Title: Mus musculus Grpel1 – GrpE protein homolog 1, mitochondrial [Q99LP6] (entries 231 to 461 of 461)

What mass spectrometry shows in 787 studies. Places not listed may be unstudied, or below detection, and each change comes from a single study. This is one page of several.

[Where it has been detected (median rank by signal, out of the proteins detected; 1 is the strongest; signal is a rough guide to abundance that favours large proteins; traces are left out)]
- cerebral cortex: no. 1600 of 5000 (13 studies, middle half 1400 to 1700)
- Paneth cells: no. 1500 of 4600 (1 study)
- round spermatids: no. 1700 of 6100 (2 studies)
- alveolar type 2 cells: no. 1400 of 3700 (1 study)
- midbrain: no. 1600 of 5100 (1 study)
- germinal vesicle oocytes: no. 1400 of 3800 (2 studies, 1000 to 1700)
- cortical neurons (Mus musculus with West Nile virus): no. 1600 of 4800 (1 study)
- C2C12 myoblasts: no. 940 of 1700 (1 study)
- naive CD4+ T cells: no. 1300 of 3100 (1 study)
- kidney cortex: no. 950 of 1700 (2 studies, 850 to 1000)
- gastrocnemius muscle: no. 1400 of 3800 (4 studies, 1300 to 1800)
- forearm bone: no. 1800 of 6400 (1 study)
- bone marrow monocytes: no. 1500 of 4100 (1 study)
- cortex: no. 1500 of 4200 (3 studies, 1400 to 1800)
- cancer-associated fibroblasts: no. 1700 of 5500 (1 study)
- 1-cell embryo: no. 1000 of 2000 (2 studies, 960 to 1100)
- Paneth cells (Mus musculus with Salmonella enterica): no. 1600 of 4600 (1 study)
- hippocampal CA pyramidal cell layer: no. 1400 of 3800 (1 study)
- CLU177 cells: no. 1500 of 4100 (1 study)
- prostate: no. 1300 of 3100 (2 studies)
- extensor digitorum longus muscle: no. 1400 of 3400 (2 studies, 1000 to 1700)
- EpH4 cells: no. 1000 of 1800 (1 study)
- blood basophils: no. 1500 of 3700 (1 study)
- lens: no. 1300 of 3100 (2 studies, 1000 to 1600)
- circle of Willis: no. 1500 of 4000 (1 study)
- motor cortex: no. 1100 of 2100 (1 study)
- E0771 cells: no. 1900 of 6000 (1 study)
- preMegE bone marrow progenitors: no. 1600 of 4200 (1 study)
- striatum: no. 1800 of 5400 (8 studies, middle half 1500 to 2200)
- hippocampus: no. 1700 of 4500 (37 studies, middle half 1400 to 2100)
- cortico-hippocampal neurons: no. 1500 of 3800 (1 study)
- cortical astrocytes: no. 2000 of 6500 (1 study)
- colonic mucus: no. 990 of 1500 (1 study)
- γδT17 cells: no. 2000 of 6100 (1 study)
- metaphase II oocytes: no. 1100 of 1600 (1 study)
- microglia: no. 2000 of 5600 (8 studies, middle half 1700 to 2400)
- lung: no. 2000 of 5800 (17 studies, middle half 1500 to 2200)
- MH22a cells: no. 2100 of 6300 (1 study)
- primary neurons: no. 1900 of 5000 (2 studies, 550 to 3200)
- TtT/GF cells: no. 1200 of 2000 (1 study)
- spermatocytes: no. 2200 of 7000 (1 study)
- triceps brachii muscle: no. 1200 of 2000 (1 study)
- hypothalamus: no. 1900 of 5000 (8 studies, middle half 1400 to 2300)
- bone marrow neutrophils: no. 1700 of 3700 (2 studies, 1500 to 1800)
- quadriceps muscle: no. 1500 of 3100 (3 studies, 600 to 1900)
- dentate gyrus granule cell layer: no. 1700 of 3700 (1 study)
- spinal cord: no. 1600 of 3400 (4 studies, 1100 to 2100)
- dentate gyrus: no. 1900 of 4700 (1 study)
- corpus callosum: no. 2000 of 5100 (2 studies)
- lung neutrophils: no. 1700 of 3800 (1 study)
- Th17 cells: no. 1900 of 4600 (2 studies, 1500 to 2400)
- cecal contents (microbial community with Mus musculus): no. 1200 of 1800 (1 study)
- peritoneal mast cells: no. 2000 of 4700 (1 study)
- neocortex: no. 2100 of 5100 (1 study)
- lung tumor-derived cells: no. 1300 of 2000 (1 study)
- neural retina: no. 2300 of 6200 (2 studies, 1700 to 3000)
- natural killer cells: no. 2000 of 4600 (2 studies, 1000 to 3000)
- abscess interface (Mus musculus with Staphylococcus aureus): no. 1400 of 2200 (1 study)
- kidney abscess (Mus musculus with Staphylococcus aureus): no. 1400 of 2100 (1 study)
- sciatic nerve: no. 2500 of 6700 (4 studies, 2300 to 3200)
- glomeruli: no. 3100 of 9700 (1 study)
- calvaria: no. 2200 of 4600 (1 study)
- cortical GFP-negative cells: no. 2100 of 3900 (2 studies, 1600 to 2500)
- forepaw: no. 2000 of 3500 (1 study)
- lung tumor: no. 2400 of 5000 (2 studies, 2000 to 2800)
- brainstem: no. 2000 of 3300 (1 study)
- nucleus accumbens: no. 2100 of 3600 (2 studies, 1100 to 3100)
- liver endothelial cells: no. 2300 of 4100 (1 study)
- tibialis anterior muscle: no. 2000 of 3000 (1 study)
- lineage-negative bone marrow cells: no. 2500 of 4000 (1 study)
- paw skin: no. 3800 of 6900 (2 studies, 3800 to 3900)
- mammary xenograft tumor (Homo sapiens with Mus musculus): no. 4500 of 8100 (1 study)

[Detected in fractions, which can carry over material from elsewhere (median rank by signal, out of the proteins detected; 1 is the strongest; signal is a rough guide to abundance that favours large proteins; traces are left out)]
- small intestinal epithelial cells, membranes: no. 42 of 6400 (1 study)
- brain endothelial cells, extracellular vesicles: no. 42 of 4900 (1 study)
- hepatic stellate cells, membranes: no. 66 of 3900 (1 study)
- brown adipocytes, mitochondria: no. 92 of 3200 (1 study)
- mesothelial cells, membranes: no. 170 of 6000 (1 study)
- bone marrow, membranes: no. 340 of 8500 (1 study)
- stem cells, chromatin: no. 310 of 4300 (1 study)
- GT1-7 cells, mitochondria: no. 330 of 3400 (1 study)
- kidney, mitochondria: no. 200 of 1100 (2 studies, 160 to 230)
- brown adipose tissue, mitochondria: no. 200 of 1100 (7 studies, 100 to 310)
- heart, mitochondria: no. 200 of 990 (10 studies, middle half 190 to 220)
- liver, mitochondria: no. 280 of 1800 (8 studies, middle half 220 to 360)
- kidney tubular epithelial cells, mitochondria: no. 270 of 1400 (1 study)
- skeletal muscle, mitochondria: no. 230 of 1000 (1 study)
- primary hepatocytes, insoluble fraction: no. 350 of 2200 (1 study)
- liver, nuclear extract: no. 630 of 6500 (1 study)
- heart, decellularized extracellular matrix: no. 410 of 2600 (1 study)
- brain, mitochondria: no. 400 of 2500 (2 studies, 360 to 440)
- heart left ventricle, soluble fraction: no. 530 of 3800 (1 study)
- primary hepatocytes, culture medium: no. 460 of 2900 (1 study)
- cerebral cortex, synaptic membranes: no. 310 of 1100 (1 study)
- GT1-7 cells, light organelle pellet: no. 550 of 3500 (1 study)
- small intestinal epithelial cells, cytosol: no. 660 of 4900 (1 study)
- kidney, nuclear extract: no. 810 of 7200 (1 study)
- cortical neuron soma, soma: no. 740 of 5800 (1 study)
- iKras PDAC cells, OOPS organic phase: no. 510 of 2600 (1 study)
- liver, cytoplasm: no. 850 of 6600 (1 study)
- gonadal white adipocytes, culture medium: no. 920 of 6900 (1 study)
- embryonic fibroblasts, membranes: no. 700 of 3700 (1 study)
- embryonic stem cells, cytosol: no. 690 of 3300 (1 study)
- heart, membranes: no. 860 of 4900 (1 study)
- liver, membranes: no. 780 of 3500 (1 study)
- brain, synaptoneurosomes: no. 890 of 4300 (1 study)
- hepatic stellate cells, cytosol: no. 790 of 3100 (1 study)
- embryonic stem cells, nucleus: no. 910 of 4200 (1 study)
- C2C12 cells, cytoplasm: no. 1200 of 6900 (1 study)
- retina, membranes: no. 960 of 4200 (1 study)
- pancreatic cancer cells, culture medium: no. 790 of 2800 (1 study)
- hippocampus, synaptosomes: no. 1100 of 5000 (3 studies, 420 to 1500)
- pancreas, soluble fraction: no. 1100 of 4000 (1 study)
- cerebral cortex, synaptosomes: no. 1600 of 8100 (1 study)
- cortical neuron neurites, neurites: no. 1200 of 4500 (1 study)
- MH-S cells, extracellular vesicles: no. 1200 of 4300 (1 study)
- inferior colliculus, synaptosome-enriched P2 fraction: no. 1300 of 4700 (1 study)
- lung, nuclear extract: no. 1700 of 7400 (1 study)
- striatum, synaptosomes: no. 1900 of 7800 (1 study)
- brain microvessels, microvascular fragments: no. 2000 of 9100 (1 study)
- bone marrow, cytoplasm: no. 2000 of 8000 (1 study)

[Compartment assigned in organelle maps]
- mitochondrion: cortical neurons, primary neurons, liver, E14TG2a cells, RAW264.7 cells

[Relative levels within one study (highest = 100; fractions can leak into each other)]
- right ventricle 100, left ventricle 88, left atrium 34, right atrium 28
- liver 100, kidney 74, brain 33
- kidney 100, lung 70, thymus 42, spleen 28
- blastocyst 100, morula 57, 8-cell embryo 56, MII oocytes 54, down to late 1-cell embryo 50
- BV-2 cells 100, cultured microglia 41, microglia 16
- liver 100, kidney 81, brain 47
- heart 100, liver 84, kidney 67, subcutaneous white adipose tissue 37, down to lung 9
- dorsal spinal cord 100, sciatic nerve 51, dorsal root ganglion 46, paw skin 21
- fractions of 4T1 cells: motile vesicles 100, blebbisomes 32, 2800 g pellet 14, large extracellular vesicles 2, down to small extracellular vesicles 1

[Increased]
- adipocyte-derived extracellular vesicles from epididymal white adipose tissue of male C57BL/6J mice, isolated by ultracentrifugation; obese vs lean mice, ultracentrifugation-isolated AdEVs: 4.3× (n=4)
- aorta segments of adult male Ldlr-/- mice; angiotensin II infusion vs saline: 1.8× (n=48)
- primary B cells from mouse lymph nodes, activated in culture; LPS + IL-4 stimulation vs naive: 2× (n=3)
- primary B cells from mouse lymph nodes; activated vs naive: 1.7× (n=3)
- B cells purified from lymph nodes of adult C57BL/6 mice; anti-IgM (40 h) vs naive: 1.7× (n=3)
- B cells purified from lymph nodes of adult C57BL/6 mice; anti-IgM + anti-CD40 (40 h) vs naive: 1.7× (n=3)
- B cells purified from lymph nodes of adult C57BL/6 mice; anti-IgM + anti-CD40 + IL-4 (40 h) vs naive: 1.8× (n=3)
- B cells purified from lymph nodes of adult C57BL/6 mice; anti-IgM + IL-4 (40 h) vs naive: 1.6× (n=3)
- biceps femoris muscle of young mice; voluntary wheel running vs sedentary, male mice at ZT4: 1.6× (n=3)
- blastocysts from C57BL/6J female x PWK/PhJ male mice, cultured in vitro from 8-cell embryos vs full-grown oocytes of C57BL/6J female mice; blastocyst vs full-grown oocyte: 2.4× (n=2)
- crude mitochondrial fraction from brown adipose tissue of adult mice; cold (6 °C) for 3 days vs thermoneutrality (30 °C): 1.6× (n=3)
- crude mitochondrial fraction from brown adipose tissue of adult mice; cold (6 °C) for 7 days vs thermoneutrality (30 °C): 1.9× (n=3)
- brown adipose tissue of mice; 12 weeks high-fat diet vs chow diet, in wild type: 1.5× (n=4)
- decellularized extracellular matrix of colon from mice; DSS colitis day 80 vs healthy: 2.1× (n=5)
- mouse embryonic fibroblasts and early iPSC colonies during reprogramming with Yamanaka factors; CYLD-deficient vs wild-type, day 3 of reprogramming: 1.7× (n=3)
- mouse embryonic fibroblasts and early iPSC colonies during reprogramming with Yamanaka factors; CYLD-deficient vs wild-type, day 4 of reprogramming: 1.9× (n=3)
- mouse embryonic fibroblasts and early iPSC colonies during reprogramming with Yamanaka factors; day 3 vs day 0 of reprogramming, wild-type: 2.3× (n=3)
- mouse embryonic fibroblasts and early iPSC colonies during reprogramming with Yamanaka factors; day 3 vs day 0 of reprogramming, CYLD-deficient: 2.4× (n=3)
- immortalized mouse embryonic fibroblasts; Lonp1 siRNA knockdown (48 h) vs non-targeting siRNA: 1.5× (n=3)
- forepaws of mice; RDEB vs wild type, 3-4 weeks old: 2× (n=3)
- gastrocnemius muscle of adult male mice; muscle-specific Taz knockout vs wild type, both on high-fat control diet: 1.5× (n=5)
- gastrocnemius muscle of adult male mice; COX10 knockout vs wild type: 4.4× (n=3)
- ultrapure mitochondria isolated from hearts of 17-week-old mice; Ssbp1 knockout vs control: 2× (n=5)
- heart tissue of mice; heterozygous Chchd10 mutant knock-in vs wild type: 1.4× (n=4)
- heart of young mice; cardiac-specific Cox10 knockout vs wild type: 1.6× (n=5)
- Percoll-purified mitochondria from hearts of mice; Polrmt knockout vs control: 1.9× (n=9)
- Percoll-purified mitochondria from hearts of mice; Tfam knockout vs control: 1.9× (n=2)
- Percoll-purified mitochondria from hearts of mice; Lrpprc knockout vs control: 1.7× (n=3)
- Percoll-purified mitochondria from hearts of mice; Twnk knockout vs control: 1.5× (n=3)
- mouse HL-1 cardiomyocyte cells; hypoxia (10% O2) 24 h vs normoxia: 2.1× (n=3)
- mouse HL-1 cardiomyocyte cells; hypoxia (10% O2) 48 h vs normoxia: 2.5× (n=3)
- cultured mouse keratinocytes co-cultured with dermal fibroblasts; Foxn1 overexpression vs GFP control, both in normoxia: 1.7×
- cultured mouse keratinocytes co-cultured with dermal fibroblasts; Foxn1 overexpression vs GFP control, both in hypoxia: 1.8×
- kidney of C57BL/6J mice; 4 weeks vs 1 week of age: 1.7× (n=10)
- leukemia stem cell-enriched GFP+Kit+ bone marrow cells from mice transplanted with LSK cells transduced with an oncogene; AML1-ETO-driven vs MLL-AF9-driven leukemia: 1.7× (n=4)
- liver tissue of adult male C57BL/6N mice on a high-fat diet; IMT vs vehicle, both on a high-fat diet: 1.7× (n=3)
- ultrapure mitochondria isolated from liver of adult male C57BL/6N mice on a chow diet; IMT vs vehicle, both on a chow diet: 1.6× (n=3)
- liver of C57BL/6J mice; 4 weeks vs 1 week of age: 1.5× (n=10)
- liver of mice; liver-specific Lonp1 knockout vs wild type: 3.1× (n=3)
- cytoplasmic fraction of livers from 3-month-old C57BL/6 mice; p62 T352A knock-in vs p62 wild type, both with hepatocyte Atg7 knockout: 1.6×
- liver of mice; long-acting glucagon analogue vs vehicle, chow diet: 1.7× (n=4)
- mouse embryonic fibroblast (MEF) cells; osmotic stress (sucrose 450 mosm/L, 24 h) vs control medium, both mock transfected: 1.8× (n=5)
- mouse embryonic fibroblast (MEF) cells; osmotic stress (sucrose 450 mosm/L, 24 h) vs control medium, both Bpgm knockdown: 1.6× (n=5)
- oocyte-like cells (mini-oocytes) induced in culture from mouse embryonic stem cells vs fully grown oocytes collected from ovaries of mice; 4F mini-oocytes (day 21) vs in vivo fully grown oocytes: 2× (n=3)
- oocyte-like cells (mini-oocytes) induced in culture from mouse embryonic stem cells vs fully grown oocytes collected from ovaries of mice; 8F mini-oocytes (day 21) vs in vivo fully grown oocytes: 1.9× (n=3)
- naive CD4+ T cells purified from spleens of mice; 24 h activation with anti-CD3/CD28 vs resting, young mice: 2× (n=3)
- YFP-high sorted Purkinje neurons of mice; Mfn2 knockout vs control, at 8 weeks: 2.3× (n=3)
- subcutaneous white adipose tissue of male C57BL/6J mice; cold (5 °C) vs thermoneutral (30 °C), 3 weeks: 3.8× (n=5)
- white adipose tissue of mice; 5% protein vs 20% protein diet, both high-carbohydrate, wild type: 3.5× (n=4)

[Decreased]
- 3T3-L1 adipocytes differentiated in culture; Lactobacillus reuteri lysate vs untreated, day 8 of differentiation: 1.7× (n=4)
- secreted proteins in concentrated culture supernatant of mouse 9091 pancreatic cancer cells; trametinib plus nintedanib (3 days) vs untreated: 2.8× (n=3)
- secreted proteins in concentrated culture supernatant of mouse 9091 pancreatic cancer cells; trametinib plus nintedanib (7 days) vs untreated: 1.7× (n=3)
- single pre-implantation mouse embryos; mTOR inhibitor (5 days) vs normal E4.5: 2× (n=4)
- membrane fraction of bone marrow cells from INR leukemic mice co-cultured with bone marrow endothelial cells; Compound 27 Elovl1 inhibitor (7 days) vs vehicle: 6.4× (n=3)
- in vitro activated cytotoxic T lymphocytes from mouse, maintained in IL-2; Usp30 knockout vs wild type, IL-2 maintained: 3.2× (n=4)
- in vitro activated cytotoxic T lymphocytes from mouse, maintained in IL-2; Usp30 knockout vs wild type, both restimulated with anti-CD3 for 4.5 h: 2.5× (n=4)
- in vitro activated cytotoxic T lymphocytes from mouse, maintained in IL-2; Usp30 knockout vs wild type, both restimulated with anti-CD3 for 4.5 h plus cycloheximide: 3× (n=4)
- mouse embryonic stem cell-derived gastruloids; 120 h vs 0 h: 1.6× (n=3)
- NP-40 soluble fraction of left ventricles of 14-17 week old mice; Rbm20 R636Q knock-in vs wild type: 1.6× (n=6)
- immortalized bone-marrow-derived macrophages from mice; Pam3CSK4 priming then transfected lipid IVa vs untreated: 3.1× (n=3)
- kidney of adult mice; unilateral ureteral obstruction vs sham operation: 2.7× (n=5)
- livers of adult female mice after 24 h fasting; hepatocyte Tsc1 knockout with RagA GTP vs wild type: 1.3× (n=4)
- cytoplasmic fraction of livers from 3-month-old C57BL/6 mice; hepatocyte-specific Atg7 knockout vs control: 1.7×
- mouse NIH/3T3 fibroblasts; cycloheximide vs control: 1.7× (n=4)
- oocytes isolated from mouse ovaries; postnatal day 10 vs day 5: 1.6× (n=6)
- oocytes isolated from mouse ovaries; postnatal day 15 vs day 10: 2.2× (n=6)
- sorted male germ cells from mouse testis; round spermatids vs late diplotene spermatocytes: 1.6× (n=3)

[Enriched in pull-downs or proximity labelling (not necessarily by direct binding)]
- APEX2 proximity-labelling streptavidin pull-downs from mouse C2C12 myoblasts; Twinkle-APEX2 vs empty vector: quantified only in Twinkle-APEX2 (n=3)
- APEX2 proximity-labelling streptavidin pull-downs from mouse C2C12 myoblasts; Twinkle-K320E-APEX2 vs empty vector: quantified only in K320E-APEX2 (n=3)
- pull-downs with recombinant human FLNc domains from lysates of differentiated mouse C2 myotubes; FLNc d18-21 pull-down vs FLNc d1-3 pull-down: 4.3× (n=5)
- streptavidin pull-downs from cortex of adult mice; Aldh1l1-TurboID astrocyte pull-down vs no-TurboID control pull-down: 3.3× (n=5)
- streptavidin pull-downs from mouse embryonic stem cells stably expressing BirA* fusion proteins; BirA*-LSD1 pull-down vs BirA*-NLS, before retinoic acid: 2.1× (n=4)
- EU-RNA click-chemistry pull-downs from mouse embryonic stem cells; EU-labelled vs no-EU control, 6 h of NANOG degradation: 2.8× (n=3)
- streptavidin pull-downs from mouse N2a cells stably expressing myc-APEX2-CCNF; APEX2-CCNF biotinylation with biotin-phenol vs without biotin-phenol: quantified only in with biotin-phenol (n=3)
- antibody-guided proximity-labeling pull-downs from mouse RAW264.7 macrophage cells; SSBP1 antibody vs PABPC1 antibody: 3.5× (n=3)

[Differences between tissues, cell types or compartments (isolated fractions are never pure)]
- extracellular vesicles from mouse 4T1 breast cancer cells; MoVes vs small EVs: 620× higher (n=3)
- extracellular vesicles from mouse 4T1 breast cancer cells; MoVes vs large EVs: 34× higher (n=3)
- Mus musculus brain; MDVs vs parental mitochondria, PINK1 wild-type: 3.9× higher (n=3)
- Mus musculus brain; MDVs vs parental mitochondria, PINK1 knockout: 3.5× higher (n=3)
- Mus musculus; brain capillary fraction vs whole brain lysate: 1.6× higher (n=4)
- Mus musculus synaptic membranes; cerebellum vs hippocampus, males: 1.9× lower (n=4)
- Mus musculus; GFP-positive interneurons vs GFP-negative cells, both sham: 2× higher (n=6)
- Mus musculus; dorsal spinal cord vs dorsal root ganglia: 2.2× higher (n=6)
- Mus musculus mitochondria; heart vs skeletal muscle mitochondria, fed: 2.2× higher (n=5)
- Mus musculus; kidney vs brain: 2.2× higher (n=2)
- Mus musculus; kidney vs brain: 1.7× higher (n=2)
- heart tissue of mice; left atrium vs left ventricle: 2.6× lower (n=3)
- Mus musculus mitochondria; liver vs heart: 1.5× higher (n=5)
- Mus musculus; liver vs brain: 3× higher (n=2)
- Mus musculus liver; pericentric heterochromatin vs whole nuclei, liver: quantified only in liver nuclei (n=3)
- Mus musculus; liver vs brain: 2.1× higher (n=2)
- Mus musculus; lung vs kidney: 1.6× lower (n=3)
- Mus musculus nuclear extract; lung vs liver, ZT7: 1.8× lower (n=3)
- Mus musculus nuclear extract; lung vs liver, ZT10: 7× lower (n=3)
- Mus musculus; outer nuclear layer vs photoreceptor segments, in control mice: 12× lower (n=6)
- heart tissue of mice; right atrium vs right ventricle: 3.2× lower (n=3)
- Mus musculus; epithelial cell-enriched fraction vs whole jejunum tissue: 1.5× higher (n=9)
- Mus musculus T-cell blasts; TIS vs parental cell lysate: quantified only in CD4 T cells (n=3)
- Mus musculus T-cell blasts; exosomes vs parental cell lysate: 5.6× lower (n=3)
- Mus musculus T-cell blasts; exosomes vs parental cell lysate: 20× lower (n=3)
- soleus muscle of mice, dissected into parts; tendon vs muscle-tendon junction: 1.7× lower (n=4)